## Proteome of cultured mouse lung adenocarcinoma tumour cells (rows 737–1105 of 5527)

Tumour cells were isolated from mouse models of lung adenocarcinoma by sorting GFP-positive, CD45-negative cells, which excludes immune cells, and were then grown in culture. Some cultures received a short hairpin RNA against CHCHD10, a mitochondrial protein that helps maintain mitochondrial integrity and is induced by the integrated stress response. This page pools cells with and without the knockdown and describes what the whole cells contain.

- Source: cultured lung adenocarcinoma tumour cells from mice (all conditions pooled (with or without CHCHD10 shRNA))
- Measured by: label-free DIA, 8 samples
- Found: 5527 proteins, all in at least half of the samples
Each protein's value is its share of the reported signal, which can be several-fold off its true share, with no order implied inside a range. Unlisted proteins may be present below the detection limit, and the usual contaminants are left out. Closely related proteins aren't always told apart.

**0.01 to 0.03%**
- Abcd3 ATP-binding cassette sub-family D member 3
- Acaa1a 3-ketoacyl-CoA thiolase A, peroxisomal
- Acad9 Complex I assembly factor ACAD9, mitochondrial
- Acads Short-chain specific acyl-CoA dehydrogenase, mitochondrial
- Acbd3 Golgi resident protein GCP60
- Actr1a Alpha-centractin
- Add1 Alpha-adducin
- Adi1 Acireductone dioxygenase
- Adk Adenosine kinase
- Adsl Adenylosuccinate lyase
- Afdn Afadin
- Aifm1 Apoptosis-inducing factor 1, mitochondrial
- Ak2 Adenylate kinase 2, mitochondrial
- Ak3 GTP:AMP phosphotransferase AK3, mitochondrial
- Akr1c13 Aldo-keto reductase family 1 member C13
- Aldh3a1 Aldehyde dehydrogenase, dimeric NADP-preferring
- Ampd2 AMP deaminase 2
- Anp32a Acidic leucine-rich nuclear phosphoprotein 32 family member A
- Ap1m1 AP-1 complex subunit mu-1
- Ap2a1 AP-2 complex subunit alpha-1
- Apobr Apolipoprotein B receptor
- Aqr RNA helicase aquarius
- Arap3 Arf-GAP with Rho-GAP domain, ANK repeat and PH domain-containing protein 3
- Arcn1 Coatomer subunit delta
- Arf6 ADP-ribosylation factor 6
- Arfip1 Arfaptin-1
- Arl3 ADP-ribosylation factor-like protein 3
- Arpc5 Actin-related protein 2/3 complex subunit 5
- Atp1b1 Sodium/potassium-transporting ATPase subunit beta-1
- Atp1b3 Sodium/potassium-transporting ATPase subunit beta-3
- Atp6v1a V-type proton ATPase catalytic subunit A
- Atxn10 Ataxin-10
- Aurkb Aurora kinase B
- Bcas2 Pre-mRNA-splicing factor SPF27
- Bid BH3-interacting domain death agonist
- Bin1 Myc box-dependent-interacting protein 1
- Ca2 Carbonic anhydrase 2
- Camk2d Calcium/calmodulin-dependent protein kinase type II subunit delta
- Carm1 Histone-arginine methyltransferase CARM1
- Cav1 Caveolin-1
- Cavin1 Caveolae-associated protein 1
- Cavin2 Caveolae-associated protein 2
- Cbx5 Chromobox protein homolog 5
- Ccdc124 Coiled-coil domain-containing protein 124
- Cdc5l Cell division cycle 5-like protein
- Cdk6 Cyclin-dependent kinase 6
- Celf1 CUGBP Elav-like family member 1
- Celf2 CUGBP Elav-like family member 2
- Cep170 Centrosomal protein of 170 kDa
- Cfl2 Cofilin-2
- Chchd3 MICOS complex subunit Mic19
- Chd4 Chromodomain-helicase-DNA-binding protein 4
- Chmp4b Charged multivesicular body protein 4b
- Chtop Chromatin target of PRMT1 protein
- Clic4 Chloride intracellular channel protein 4
- Clip1 CAP-Gly domain-containing linker protein 1
- Clns1a Methylosome subunit pICln
- Clpp ATP-dependent Clp protease proteolytic subunit, mitochondrial
- Cmpk1 UMP-CMP kinase
- Cndp2 Cytosolic non-specific dipeptidase
- Cnn3 Calponin-3
- Cnpy2 Protein canopy homolog 2
- Cnpy3 Protein canopy homolog 3
- Copb1 Coatomer subunit beta
- Copb2 Coatomer subunit beta'
- Copg1 Coatomer subunit gamma-1
- Coro1b Coronin-1B
- Coro1c Coronin-1C
- Cox5b Cytochrome c oxidase subunit 5B, mitochondrial
- Cpne1 Copine-1
- Cpne2 Copine-2
- Cpsf3 Cleavage and polyadenylation specificity factor subunit 3
- Cpsf6 Cleavage and polyadenylation specificity factor subunit 6
- Crk Adapter molecule crk
- Crkl Crk-like protein
- Crlf3 Cytokine receptor-like factor 3
- Csnk2a1 Casein kinase II subunit alpha
- Csnk2b Casein kinase II subunit beta
- Csrp1 Cysteine and glycine-rich protein 1
- Cstb Cystatin-B
- Ctnnb1 Catenin beta-1
- Ctnnd1 Catenin delta-1
- Cttn Src substrate cortactin
- Ctu2 Cytoplasmic tRNA 2-thiolation protein 2
- Cul1 Cullin-1
- Dctn1 Dynactin subunit 1
- Ddx19a ATP-dependent RNA helicase DDX19A
- Ddx27 Probable ATP-dependent RNA helicase DDX27
- Ddx4 ATP-dependent RNA helicase DDX4
- Ddx46 Probable ATP-dependent RNA helicase DDX46
- Ddx47 Probable ATP-dependent RNA helicase DDX47
- Denr Density-regulated protein
- Dnaja2 DnaJ homolog subfamily A member 2
- Dnpep Aspartyl aminopeptidase
- Dnph1 5-hydroxymethyl-dUMP N-hydrolase
- Dpm1 Dolichol-phosphate mannosyltransferase subunit 1
- Dpy30 Protein dpy-30 homolog
- Dpysl3 Dihydropyrimidinase-related protein 3
- Dync1i2 Cytoplasmic dynein 1 intermediate chain 2
- Dync1li1 Cytoplasmic dynein 1 light intermediate chain 1
- Dynlt1 Dynein light chain Tctex-type 1
- Edc4 Enhancer of mRNA-decapping protein 4
- Eea1 Early endosome antigen 1
- Eed Polycomb protein EED
- Eif3m Eukaryotic translation initiation factor 3 subunit M
- Eif4g2 Eukaryotic translation initiation factor 4 gamma 2
- Eif5b Eukaryotic translation initiation factor 5B
- Epb41l2 Band 4.1-like protein 2
- Erc1 ELKS/Rab6-interacting/CAST family member 1
- Etf1 Eukaryotic peptide chain release factor subunit 1
- Etfb Electron transfer flavoprotein subunit beta
- Ewsr1 RNA-binding protein EWS
- Exoc8 Exocyst complex component 8
- Fam107b Protein FAM107B
- Fam136a Protein FAM136A
- Fam162a Protein FAM162A
- Fam32a Protein FAM32A
- Far1 Fatty acyl-CoA reductase 1
- Farsb Phenylalanine--tRNA ligase beta subunit
- Fen1 Flap endonuclease 1
- Flii Protein flightless-1 homolog
- Flnc Filamin-C
- Fxn Frataxin, mitochondrial
- Fxr1 RNA-binding protein FXR1
- Gar1 H/ACA ribonucleoprotein complex subunit 1
- Gatm Glycine amidinotransferase, mitochondrial
- Gcn1 Stalled ribosome sensor GCN1
- Gigyf2 GRB10-interacting GYF protein 2
- Glod4 Glyoxalase domain-containing protein 4
- Glrx3 Glutaredoxin-3
- Gnai2 Guanine nucleotide-binding protein G(i) subunit alpha-2
- Gnb1 Guanine nucleotide-binding protein G(I)/G(S)/G(T) subunit beta-1
- Gng12 Guanine nucleotide-binding protein G(I)/G(S)/G(O) subunit gamma-12
- Gsdmd Gasdermin-D
- Gsn Gelsolin
- Gtf2i General transcription factor II-I
- Hadha Trifunctional enzyme subunit alpha, mitochondrial
- Hat1 Histone acetyltransferase type B catalytic subunit
- Hdac1 Histone deacetylase 1
- Hdlbp Vigilin
- Heatr3 HEAT repeat-containing protein 3
- Hmga2 High mobility group protein HMGI-C
- Hmgb3 High mobility group protein B3
- Hmgcs1 Hydroxymethylglutaryl-CoA synthase, cytoplasmic
- Hmox1 Heme oxygenase 1
- Hnrnpdl Heterogeneous nuclear ribonucleoprotein D-like
- Hnrnph2 Heterogeneous nuclear ribonucleoprotein H2
- Hnrnpll Heterogeneous nuclear ribonucleoprotein L-like
- Hpcal1 Hippocalcin-like protein 1
- Htra2 Serine protease HTRA2, mitochondrial
- Ide Insulin-degrading enzyme
- Ilf3 Interleukin enhancer-binding factor 3
- Ipo9 Importin-9
- Itga3 Integrin alpha-3
- Ivd Isovaleryl-CoA dehydrogenase, mitochondrial
- Jpt1 Jupiter microtubule associated homolog 1
- Jup Junction plakoglobin
- Kcmf1 E3 ubiquitin-protein ligase KCMF1
- Kgd4 Alpha-ketoglutarate dehydrogenase component 4
- Kif5b Kinesin-1 heavy chain
- Klc2 Kinesin light chain 2
- Kpna2 Importin subunit alpha-1
- Kpna3 Importin subunit alpha-4
- Kpna4 Importin subunit alpha-3
- Ktn1 Kinectin
- Larp4 La-related protein 4
- Lin52 Protein lin-52 homolog
- Lonp1 Lon protease homolog, mitochondrial
- Lrrfip1 Leucine-rich repeat flightless-interacting protein 1
- Lta4h Leukotriene A-4 hydrolase
- Luc7l Putative RNA-binding protein Luc7-like 1
- Macroh2a1 Core histone macro-H2A.1
- Mad2l1 Mitotic spindle assembly checkpoint protein MAD2A
- Map1b Microtubule-associated protein 1B
- Map1s Microtubule-associated protein 1S
- Map2k1 Dual specificity mitogen-activated protein kinase kinase 1
- Map4 Microtubule-associated protein 4
- Mapk1 Mitogen-activated protein kinase 1
- Marcksl1 MARCKS-related protein
- Matr3 Matrin-3
- Me1 NADP-dependent malic enzyme
- Metap1 Methionine aminopeptidase 1
- Mfap1a/Mfap1b Microfibrillar-associated protein 1A
- Mki67 Proliferation marker protein Ki-67
- Mlkl Mixed lineage kinase domain-like protein
- Mprip Myosin phosphatase Rho-interacting protein
- Mrpl12 Large ribosomal subunit protein bL12m
- Mrpl19 Large ribosomal subunit protein bL19m
- Mrpl22 Large ribosomal subunit protein uL22m
- Mtdh Protein LYRIC
- Naa15 N-alpha-acetyltransferase 15, NatA auxiliary subunit
- Naa50 N-alpha-acetyltransferase 50
- Nampt Nicotinamide phosphoribosyltransferase
- Nans N-acetylneuraminate-9-phosphate synthase
- Nap1l4 Nucleosome assembly protein 1-like 4
- Ncapd2 Condensin complex subunit 1
- Ncbp1 Nuclear cap-binding protein subunit 1
- Niban2 Protein Niban 2
- Nmt1 Glycylpeptide N-tetradecanoyltransferase 1
- Npm3 Nucleoplasmin-3
- Nsun2 RNA cytosine C(5)-methyltransferase NSUN2
- Nt5c2 Cytosolic purine 5'-nucleotidase
- Nucb1 Nucleobindin-1
- Nup50 Nuclear pore complex protein Nup50
- Nup93 Nuclear pore complex protein Nup93
- Oga Protein O-GlcNAcase
- Osbp Oxysterol-binding protein 1
- Osbpl3 Oxysterol-binding protein-related protein 3
- Otub1 Ubiquitin thioesterase OTUB1
- P4ha1 Prolyl 4-hydroxylase subunit alpha-1
- Pak2 Serine/threonine-protein kinase PAK 2
- Pard6b Partitioning defective 6 homolog beta
- Parp1 Poly [ADP-ribose] polymerase 1
- Pdhb Pyruvate dehydrogenase E1 component subunit beta, mitochondrial
- Pdlim5 PDZ and LIM domain protein 5
- Pds5b Sister chromatid cohesion protein PDS5 homolog B
- Pea15 Astrocytic phosphoprotein PEA-15
- Pfas Phosphoribosylformylglycinamidine synthase
- Pfdn6 Prefoldin subunit 6
- Pgls 6-phosphogluconolactonase
- Pgm2 Phosphopentomutase
- Pgrmc1 Membrane-associated progesterone receptor component 1
- Pitrm1 Presequence protease, mitochondrial
- Pla2g4a Cytosolic phospholipase A2
- Plod3 Multifunctional procollagen lysine hydroxylase and glycosyltransferase LH3
- Plxnb2 Plexin-B2
- Pmpcb Mitochondrial-processing peptidase subunit beta
- Polr2b DNA-directed RNA polymerase II subunit RPB2
- Polr2h DNA-directed RNA polymerases I, II, and III subunit RPABC3
- Por NADPH--cytochrome P450 reductase
- Ppm1g Protein phosphatase 1G
- Ppme1 Protein phosphatase methylesterase 1
- Ppp1r18 Phostensin
- Ppp2cb Serine/threonine-protein phosphatase 2A catalytic subunit beta isoform
- Ppp4c Serine/threonine-protein phosphatase 4 catalytic subunit
- Prkar1a cAMP-dependent protein kinase type I-alpha regulatory subunit
- Prkar2a cAMP-dependent protein kinase type II-alpha regulatory subunit
- Prpf6 Pre-mRNA-processing factor 6
- Prpf8 Pre-mRNA-processing-splicing factor 8
- Prrc2c Protein PRRC2C
- Psip1 PC4 and SFRS1-interacting protein
- Psmc5 26S proteasome regulatory subunit 8
- Psmd12 26S proteasome non-ATPase regulatory subunit 12
- Psmd7 26S proteasome non-ATPase regulatory subunit 7
- Psmd8 26S proteasome non-ATPase regulatory subunit 8
- Psmd9 26S proteasome non-ATPase regulatory subunit 9
- Ptbp1 Polypyrimidine tract-binding protein 1
- Ptbp2 Polypyrimidine tract-binding protein 2
- Ptma Prothymosin alpha
- Ptms Parathymosin
- Pus7 Pseudouridylate synthase 7 homolog
- Pycr2 Pyrroline-5-carboxylate reductase 2
- Pygb Glycogen phosphorylase, brain form
- Rab11b Ras-related protein Rab-11B
- Rab1b Ras-related protein Rab-1B
- Rab6a Ras-related protein Rab-6A
- Rab8a Ras-related protein Rab-8A
- Rae1 mRNA export factor
- Rai14 Ankycorbin
- Rbm12 RNA-binding protein 12
- Rbm14 RNA-binding protein 14
- Rbm17 Splicing factor 45
- Rbpj Recombining binding protein suppressor of hairless
- Rdh11 Retinol dehydrogenase 11
- Rela Transcription factor p65
- Rfc2 Replication factor C subunit 2
- Rfc4 Replication factor C subunit 4
- Rfc5 Replication factor C subunit 5
- Rhoa Transforming protein RhoA
- Rnps1 RNA-binding protein with serine-rich domain 1
- Rock2 Rho-associated protein kinase 2
- Rpa1 Replication protein A 70 kDa DNA-binding subunit
- Rpa2 Replication protein A 32 kDa subunit
- Rpl38 Large ribosomal subunit protein eL38
- Rpl39 Large ribosomal subunit protein eL39
- Rpn2 Dolichyl-diphosphooligosaccharide--protein glycosyltransferase subunit 2
- Rprd1a Regulation of nuclear pre-mRNA domain-containing protein 1A
- Rps15 Small ribosomal subunit protein uS19
- Rps23 Small ribosomal subunit protein uS12
- Rps6ka1 Ribosomal protein S6 kinase alpha-1
- Rras2 Ras-related protein R-Ras2
- S100a13 Protein S100-A13
- Sar1a Small COPII coat GTPase SAR1A
- Sart3 Spliceosome associated factor 3, U4/U6 recycling protein
- Sdhb Succinate dehydrogenase [ubiquinone] iron-sulfur subunit, mitochondrial
- Sec22b Vesicle-trafficking protein SEC22b
- Sec31a Protein transport protein Sec31A
- Septin2 Septin-2
- Septin9 Septin-9
- Sf3a3 Splicing factor 3A subunit 3
- Sf3b4 Splicing factor 3B subunit 4
- Sf3b5 Splicing factor 3B subunit 5
- Sfxn1 Sideroflexin-1
- Sgpl1 Sphingosine-1-phosphate lyase 1
- Sgta Small glutamine-rich tetratricopeptide repeat-containing protein alpha
- Shmt1 Serine hydroxymethyltransferase, cytosolic
- Slc25a36 Solute carrier family 25 member 36
- Slk STE20-like serine/threonine-protein kinase
- Smarca5 SWI/SNF-related matrix-associated actin-dependent regulator of chromatin subfamily A member 5
- Smarce1 SWI/SNF-related matrix-associated actin-dependent regulator of chromatin subfamily E member 1
- Smc1a Structural maintenance of chromosomes protein 1A
- Smc2 Structural maintenance of chromosomes protein 2
- Smurf1 E3 ubiquitin-protein ligase SMURF1
- Snrnp200 U5 small nuclear ribonucleoprotein 200 kDa helicase
- Snrpb2 U2 small nuclear ribonucleoprotein B''
- Snrpd2 Small nuclear ribonucleoprotein Sm D2
- Snrpn Small nuclear ribonucleoprotein-associated protein N
- Snx2 Sorting nexin-2
- Snx27 Sorting nexin-27
- Snx9 Sorting nexin-9
- Sod2 Superoxide dismutase [Mn], mitochondrial
- Spcs1 Signal peptidase complex subunit 1
- Spr Sepiapterin reductase
- Srm Spermidine synthase
- Srp9 Signal recognition particle 9 kDa protein
- Srrm1 Serine/arginine repetitive matrix protein 1
- Srsf2 Serine/arginine-rich splicing factor 2
- Ssb Lupus La protein homolog
- Ssrp1 FACT complex subunit SSRP1
- Stard10 START domain-containing protein 10
- Sucla2 Succinate--CoA ligase [ADP-forming] subunit beta, mitochondrial
- Supt16h FACT complex subunit SPT16
- Supt5h Transcription elongation factor SPT5
- Syne2 Nesprin-2
- Tcea1 Transcription elongation factor A protein 1
- Tfam Transcription factor A, mitochondrial
- Timm50 Mitochondrial import inner membrane translocase subunit TIM50
- Timm8a1 Mitochondrial import inner membrane translocase subunit Tim8 A
- Timm9 Mitochondrial import inner membrane translocase subunit Tim9
- Tjp1 Tight junction protein 1
- Tjp2 Tight junction protein 2
- Tmod3 Tropomodulin-3
- Tnks1bp1 182 kDa tankyrase-1-binding protein
- Tomm34 Mitochondrial import receptor subunit TOM34
- Tomm40 Mitochondrial import receptor subunit TOM40 homolog
- Tpd52 Tumor protein D52
- Tpr Nucleoprotein TPR
- Trap1 Heat shock protein 75 kDa, mitochondrial
- Trip10 Cdc42-interacting protein 4
- Tsn Translin
- Ttll12 Tubulin--tyrosine ligase-like protein 12
- Txndc12 Thioredoxin domain-containing protein 12
- U2af2 Splicing factor U2AF 65 kDa subunit
- U2surp U2 snRNP-associated SURP motif-containing protein
- Uba2 SUMO-activating enzyme subunit 2
- Ube2l3 Ubiquitin-conjugating enzyme E2 L3
- Ube2m NEDD8-conjugating enzyme Ubc12
- Ubfd1 Ubiquitin domain-containing protein UBFD1
- Uchl5 Ubiquitin carboxyl-terminal hydrolase isozyme L5
- Uqcrfs1 Cytochrome b-c1 complex subunit Rieske, mitochondrial
- Uso1 General vesicular transport factor p115
- Usp10 Ubiquitin carboxyl-terminal hydrolase 10
- Usp14 Ubiquitin carboxyl-terminal hydrolase 14
- Usp9x Ubiquitin carboxyl-terminal hydrolase 9X
- Utp14a U3 small nucleolar RNA-associated protein 14 homolog A
- Vasp Vasodilator-stimulated phosphoprotein
- Vat1 Synaptic vesicle membrane protein VAT-1 homolog
- Vbp1 Prefoldin subunit 3
- Vcam1 Vascular cell adhesion protein 1
- Wdr43 WD repeat-containing protein 43
- Wtap Pre-mRNA-splicing regulator WTAP
- Xpnpep1 Xaa-Pro aminopeptidase 1
- Xpo1 Exportin-1
- Xpo5 Exportin-5
- Yars1 Tyrosine--tRNA ligase, cytoplasmic
- Ythdf2 YTH domain-containing family protein 2
- Ythdf3 YTH domain-containing family protein 3
- Zc3h14 Zinc finger CCCH domain-containing protein 14
- Znrd2 Protein ZNRD2